**Proteins of the outer membrane fraction of nitrogen-fixing Azotobacter vinelandii (rows 1–215 of 430)**

Azotobacter vinelandii cells were moved to nitrogen-free medium to induce nitrogenase and then broken by sonication. The membranes were pelleted by ultracentrifugation, and the inner membrane was dissolved away with the detergent sarkosyl. The sarkosyl-insoluble material that remained was solubilised in hot SDS and taken as the outer membrane fraction.

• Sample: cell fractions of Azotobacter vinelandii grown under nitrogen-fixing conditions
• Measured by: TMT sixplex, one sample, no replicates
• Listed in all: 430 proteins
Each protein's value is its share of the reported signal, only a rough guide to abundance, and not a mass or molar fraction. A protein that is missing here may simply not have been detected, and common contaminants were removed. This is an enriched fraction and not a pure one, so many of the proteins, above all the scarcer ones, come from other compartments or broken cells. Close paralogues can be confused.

| id | protein name | share (%) |
| --- | --- | --- |
| oprF | major outer membrane porin OprF | 26 |
| oprI | outer membrane lipoprotein OprI | 14 |
| oprL | peptidoglycan-associated outer membrane lipoprotein | 11 |
| phbP | phasin protein | 11 |
| [locus_tag=Avin_16040] | hypothetical protein | 3.9 |
| [locus_tag=Avin_41140] | OmpA family protein | 1.8 |
| pagL | lipidA 3-O-deacylase | 0.83 |
| tuf | translation elongation factor Tu | 0.61 |
| [locus_tag=Avin_50800] | conserved hypothetical protein | 0.53 |
| [locus_tag=Avin_19520] | outer membrane lipoprotein | 0.53 |
| yajC | preprotein translocase, YajC subunit | 0.49 |
| oprG-1 | OmpW family outer membrane porin | 0.43 |
| [locus_tag=Avin_13940] | TonB-dependent receptor | 0.43 |
| rplR | 50S ribosomal protein L18 | 0.43 |
| [locus_tag=Avin_03930] | phasin family protein | 0.42 |
| [locus_tag=Avin_40720] | Ribosomal protein S20p | 0.42 |
| [locus_tag=Avin_06250] | 50S ribosomal protein L3 | 0.39 |
| [locus_tag=Avin_06380] | 30S ribosomal protein S14 | 0.35 |
| rplV | 50S ribosomal protein L22 | 0.34 |
| rpmD | 50S ribosomal protein L30 | 0.33 |
| rplB | 50S ribosomal protein L2 | 0.33 |
| bfr | bacterioferritin | 0.33 |
| [locus_tag=Avin_06480] | 30S ribosomal protein S11 | 0.33 |
| [locus_tag=Avin_38580] | conserved hypothetical protein | 0.32 |
| [locus_tag=Avin_27210] | glyceraldehyde-3-phosphate dehydrogenase | 0.29 |
| icd | isocitrate dehydrogenase, NADP-dependent, Icd | 0.29 |
| [locus_tag=Avin_50810] | DUF877 family protein | 0.28 |
| rpsG | 30S ribosomal protein S7 | 0.28 |
| nifD | Nitrogenase molybdenum-iron protein alpha chain:Nitrogenase component I, alpha chain | 0.27 |
| rne | Ribonuclease E | 0.27 |
| rplS | Ribosomal protein L19 | 0.27 |
| rplQ | 50S ribosomal protein L17 | 0.26 |
| ccoO | cytochrome c oxidase, cbb3-type, subunit II | 0.26 |
| ahpC | Alkyl hydroperoxide reductase | 0.26 |
| [locus_tag=Avin_03910] | esterase, poly(3-hydroxybutyrate) depolymerase | 0.25 |
| [locus_tag=Avin_06470] | 30S ribosomal protein S13 | 0.25 |
| metE | 5-methyltetrahydropteroyltriglutamate-- homocysteine S-methyltransferase | 0.25 |
| [locus_tag=Avin_07120] | aquaporin Z | 0.25 |
| rpsD | 30S ribosomal protein S4 | 0.23 |
| rplT | 50S ribosomal protein L20 | 0.23 |
| btuB | TonB-dependent vitamin B12 receptor | 0.21 |
| [locus_tag=Avin_27200] | LamB type porin | 0.2 |
| rpsI | 30S ribosomal protein S9 | 0.19 |
| phbC | PHB synthase | 0.19 |
| rpsC | 30S ribosomal protein S3 | 0.19 |
| [locus_tag=Avin_48920] | Bacterial outer membrane porin | 0.17 |
| algJ | alginate biosynthesis outer membrane protein AlgJ | 0.16 |
| [locus_tag=Avin_37860] | conserved hypothetical protein | 0.16 |
| [locus_tag=Avin_47540] | regulatory protein | 0.16 |
| [locus_tag=Avin_09350] | TonB-dependent siderophore receptor | 0.16 |
| atpF | F0 sector of membrane-bound ATP synthase, subunit B | 0.15 |
| hfq | RNA chaperone Hfq | 0.15 |
| rpsL | 30S ribosomal protein S12 | 0.14 |
| [locus_tag=Avin_35210] | Peptidyl-prolyl cis-trans isomerase | 0.14 |
| rpsB | 30S ribosomal protein S2 | 0.14 |
| rplN | 50S ribosomal protein L14 | 0.14 |
| rpsU | ribosomal protein S21 | 0.14 |
| fusA | translation elongation factor G | 0.14 |
| rplU | ribosomal protein L21 | 0.13 |
| rplM | 50 S ribosomal protein L13 | 0.13 |
| algD | GDP-mannose 6-dehydrogenase | 0.13 |
| [locus_tag=Avin_06400] | 50S ribosomal protein L6 | 0.12 |
| rpsF | 30S ribosomal protein S6 | 0.12 |
| phbB | Acetoacetl-CoA reductase in PHB biosynthesis | 0.11 |
| rpmB | ribosomal protein L28 | 0.11 |
| rplO | 50S ribosomal protein L15 | 0.11 |
| infB | translation initiation factor IF-2 | 0.11 |
| [locus_tag=Avin_31830] | hypothetical protein | 0.11 |
| rpsR | 30S ribosomal protein S18 | 0.11 |
| prkA | serine protein kinase | 0.11 |
| [locus_tag=Avin_40090] | outer membrane copper transport protein | 0.11 |
| rpmC | 50S ribosomal protein L29 | 0.11 |
| [locus_tag=Avin_41320] | conserved hypothetical protein | 0.096 |
| rplX | 50S ribosomal protein L24 | 0.096 |
| [locus_tag=Avin_06340] | 30S ribosomal protein S17 | 0.096 |
| [locus_tag=Avin_03290] | hypothetical protein | 0.095 |
| glk-2 | glucokinase | 0.094 |
| nifU | Nitrogen fixation Fe-S cluster scaffold protein | 0.093 |
| lptD | Organic solvent tolerance protein | 0.092 |
| rpmE | ribosomal protein L31 | 0.09 |
| rpoC | DNA-directed RNA polymerase, beta' subunit | 0.088 |
| [locus_tag=Avin_04320] | transglutaminase domain protein | 0.088 |
| [locus_tag=Avin_13020] | Conserved hypothetical protein | 0.083 |
| sucA | 2-oxoglutarate dehydrogenase, E1 component | 0.078 |
| rpmA | ribosomal protein L27 | 0.076 |
| sdhD | succinate dehydrogenase cytochrome b556 small membrane subunit | 0.075 |
| [locus_tag=Avin_47570] | HemY-like protein | 0.075 |
| mqo | malate:quinone-oxidoreductase | 0.074 |
| rpmH | ribosomal protein L34 | 0.071 |
| fliC | Flagellin | 0.069 |
| [locus_tag=Avin_34720] | hypothetical protein | 0.066 |
| rpoA | DNA-directed RNA polymerase, alpha subunit | 0.066 |
| [locus_tag=Avin_10050] | bacterioferritin protein | 0.064 |
| pepA | Leucyl aminopeptidase | 0.063 |
| [locus_tag=Avin_22830] | TonB-dependent receptor | 0.061 |
| prpB | methylisocitrate lyase | 0.056 |
| tatA | Twin-arginine translocation protein | 0.056 |
| ccoN | cytochrome c oxidase, cbb3-type, subunit I | 0.056 |
| [locus_tag=Avin_17900] | sulphate transporter | 0.055 |
| dnaK | chaperone protein DnaK | 0.055 |
| rpmF | 50S ribosomal protein L32 | 0.055 |
| [locus_tag=Avin_37010] | TonB-dependent ferrisiderophore receptor protein | 0.054 |
| [locus_tag=Avin_00100] | Glycyl-tRNA synthetase protein, beta subunit | 0.054 |
| pgl-2 | 6-phosphogluconolactonase | 0.054 |
| [locus_tag=Avin_08990] | conserved hypothetical protein | 0.054 |
| pgm-2 | 2,3-bisphosphoglycerate-independent phosphoglycerate mutase | 0.05 |
| infC | translation initiation factor IF-3 | 0.049 |
| algA | mannose-1-phosphate guanylyltransferase/mannose-6-phosphate isomerase | 0.048 |
| fruA | Fructose phosphotransferase system IIBC component | 0.047 |
| [locus_tag=Avin_01240] | OprE-like outer membrane porin | 0.046 |
| [locus_tag=Avin_43450] | conserved hypothetical protein | 0.046 |
| fruB | fructose-specific multiphosphoryl transfer protein | 0.044 |
| clpB | ATP-dependent protease | 0.044 |
| [locus_tag=Avin_00430] | Tim44-like domain protein | 0.042 |
| [locus_tag=Avin_10620] | TonB system transport protein ExbD | 0.042 |
| minD | septum site-determining protein MinD | 0.041 |
| lysS | lysyl-tRNA synthetase | 0.04 |
| ftsA | cell division protein FtsA | 0.038 |
| ppsA | phosphoenolpyruvate synthase | 0.038 |
| [locus_tag=Avin_13140] | LppC lipoprotein | 0.038 |
| clpX | ATP-dependent Clp protease, ATP binding subunit ClpX | 0.036 |
| ftsZ | cell division protein FtsZ | 0.036 |
| [locus_tag=Avin_22980] | Cobalamin synthesis protein | 0.036 |
| scrB | sucrose or/and sucrose-6-phosphate hydrolase | 0.036 |
| [locus_tag=Avin_43090] | iron-sulfur cluster binding protein-like protein | 0.035 |
| nuoG | NADH-quinone oxidoreductase, chain G | 0.034 |
| ptsP | Phosphoenolpyruvate-protein phosphotransferase | 0.034 |
| accC | acetyl-CoA carboxylase, biotin carboxylase | 0.034 |
| argG | Argininosuccinate synthase | 0.033 |
| [locus_tag=Avin_34230] | conserved hypothetical protein | 0.033 |
| grpE | GrpE protein | 0.033 |
| sdhC | succinate dehydrogenase cytochrome b556 large membrane subunit | 0.033 |
| rpoB | DNA-directed RNA polymerase, beta subunit | 0.033 |
| secA | preprotein translocase, SecA subunit | 0.033 |
| potF | Polyamine transporter periplasmic protein PotF | 0.033 |
| [locus_tag=Avin_00570] | hypothetical protein | 0.033 |
| [locus_tag=Avin_40960] | ABC transporter | 0.032 |
| [locus_tag=Avin_44380] | Aspartyl/Asparaginyl beta-hydroxylase family protein | 0.032 |
| pepS16 | Peptidase S16, ATP-dependent protease | 0.032 |
| [locus_tag=Avin_39730] | IMP dehydrogenase | 0.032 |
| [locus_tag=Avin_51570] | multidrug efflux pump RND-family outer membrane protein | 0.031 |
| sthA | soluble pyridine nucleotide transhydrogenase | 0.031 |
| [locus_tag=Avin_07240] | conserved hypothetical protein | 0.031 |
| [locus_tag=Avin_00870] | lipoprotein | 0.03 |
| [locus_tag=Avin_03540] | ATP-dependent RNA helicase, DEAD box family | 0.03 |
| hupA | histone-like bacterial DNA-binding protein | 0.03 |
| eftA1 | Electron transfer flavoprotein, alpha subunit | 0.029 |
| [locus_tag=Avin_36910] | conserved hypothetical protein | 0.029 |
| moaB | molybdenum cofactor biosynthesis protein B | 0.027 |
| trpB | Tryptophan synthase, beta chain | 0.027 |
| ccoG | cytochrome c oxidase accessory protein CcoG | 0.026 |
| cysN | Adenylylsulfate kinase/ Sulfate Adenylyltransferase subunit 1 | 0.026 |
| [locus_tag=Avin_29470] | hypothetical protein | 0.026 |
| algF | Alginate biosynthesis protein | 0.024 |
| ppk | Polyphosphate kinase protein | 0.024 |
| nuoL | NADH-plastoquinone oxidoreductase, chain L | 0.023 |
| gltB | Glutamate synthase large subunit protein | 0.022 |
| mreB | Rod-shape determining protein, MreB | 0.022 |
| hflC | membrane bound protease regulator HflC | 0.022 |
| [locus_tag=Avin_17680] | conserved hypothetical protein | 0.021 |
| [locus_tag=Avin_10010] | DEAD/DEAH box ATP-dependent RNA helicase | 0.021 |
| ffh | signal recognition particle protein | 0.021 |
| [locus_tag=Avin_17970] | universal stress protein family | 0.021 |
| [locus_tag=Avin_37840] | conserved hypothetical protein | 0.02 |
| [locus_tag=Avin_13550] | Enoyl-CoA hydratase/isomerase | 0.02 |
| [locus_tag=Avin_44420] | Conserved hypothetical protein | 0.02 |
| algK | Alginate biosynthetic protein AlgK | 0.019 |
| rho | transcription termination factor Rho protein | 0.019 |
| [locus_tag=Avin_43080] | conserved hypothetical protein | 0.019 |
| rnr | ribonuclease R | 0.019 |
| alaS | alanyl-tRNA synthetase | 0.019 |
| purA | Adenylosuccinate synthetase | 0.019 |
| [locus_tag=Avin_04640] | carboxyl-terminal protease S41A | 0.019 |
| [locus_tag=Avin_29330] | conserved hypothetical protein | 0.019 |
| phbF | polyhydroxyalkanoate synthesis regulator | 0.018 |
| [locus_tag=Avin_23310] | Mechanosensitive ion channel protein | 0.018 |
| dnaJ | chaperone protein DnaJ | 0.018 |
| proS | prolyl-tRNA synthetase | 0.018 |
| nrdA | ribonucleoside-diphosphate reductase, alpha subunit precursor | 0.018 |
| nusA | Transcription termination factor NusA | 0.018 |
| pycB | pyruvate carboxylase subunit B | 0.018 |
| trpA | Tryptophan synthase, alpha chain | 0.018 |
| [locus_tag=Avin_51990] | lipoprotein | 0.017 |
| [locus_tag=Avin_00240] | Conserved hypothetical protein | 0.017 |
| [locus_tag=Avin_12990] | Conserved hypothetical protein DUF 1043 | 0.017 |
| [locus_tag=Avin_00340] | hypothetical protein | 0.017 |
| carA | Carbamoyl-phosphate synthase, small subunit | 0.017 |
| [locus_tag=Avin_14170] | universal stress protein, UspA family | 0.017 |
| gltX | glutamyl-tRNA synthetase | 0.017 |
| [locus_tag=Avin_42570] | conserved hypothetical protein | 0.017 |
| thrS | threonyl-tRNA synthetase | 0.016 |
| tktA-3 | transketolase | 0.016 |
| [locus_tag=Avin_28740] | conserved hypothetical protein | 0.016 |
| metH | 5-methyltetrahydrofolate--homocysteine methyltransferase, MetH | 0.015 |
| trxB | thioredoxin-disulfide reductase | 0.015 |
| nifB | Nitrogenase cofactor biosynthesis protein | 0.015 |
| apbC | small P-loop ATPase | 0.015 |
| ilvH | Acetolactate synthase, small subunit | 0.015 |
| [locus_tag=Avin_06650] | conserved hypothetical protein | 0.015 |
| glmM | phosphoglucosamine mutase | 0.015 |
| rpoD | RNA polymerase sigma factor, sigma70 | 0.015 |
| [locus_tag=Avin_46890] | SpoVR-like protein | 0.014 |
| accD | acetyl-CoA carboxylase, carboxyl transferase, beta subunit | 0.014 |
| hemB | Delta-aminolevulinic acid dehydratase | 0.014 |
| dapD | 2,3,4,5-tetrahydropyridine-2-carboxylate N-succinyltransferase | 0.014 |
| [locus_tag=Avin_15730] | Pseudouridine synthase | 0.014 |
| ompH | Outer membrane chaperone Skp | 0.014 |
| iscS | Cysteine desulfurase IscS | 0.014 |
| clpXnif | Nitrogen fixation protein orf9, ClpX | 0.014 |
| secY | Sec-dependent preprotein translocase, SecY subunit | 0.014 |
| nifA | Nif-specific sigma54-dependent transcriptional activator protein, NifA | 0.013 |
| hisD | histidinol dehydrogenase, HisD | 0.013 |
| [locus_tag=Avin_44350] | Conserved hypothetical protein | 0.013 |
| [locus_tag=Avin_19120] | ATP-dependent DEAD/DEAH box helicase | 0.013 |
| ribB | 3,4-Dihydroxy-2-butanone 4-phosphate synthase/GTP cyclohydrolase II | 0.012 |

The porin OprF and the lipoproteins OprI and OprL lead the list. Further down are an OmpA-family protein, the lipid A deacylase PagL, OmpW-family and LamB-type porins, and several TonB-dependent receptors. Many ribosomal proteins and the polyhydroxybutyrate granule proteins (phasins, PHB synthase) are also present; the phasin PhbP is as abundant as OprL. These most likely co-sediment with membranes during high-speed centrifugation rather than belonging to the outer membrane.